== PF3D7_0716300, CCAAT-box DNA binding protein subunit B in Plasmodium falciparum [Q8IBT7] ==

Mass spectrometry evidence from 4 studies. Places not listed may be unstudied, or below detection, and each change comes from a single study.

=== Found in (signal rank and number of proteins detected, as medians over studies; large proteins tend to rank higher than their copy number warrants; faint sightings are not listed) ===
gametocytes [rank 170 of 4300 (1 study)]
asexual blood stage (Plasmodium falciparum with Homo sapiens) [rank 950 of 5900 (1 study)]
cultured cells [rank 860 of 3800 (2 studies, 480 to 1200)]
cultured cells (Plasmodium falciparum with Homo sapiens) [rank 810 of 2500 (1 study)]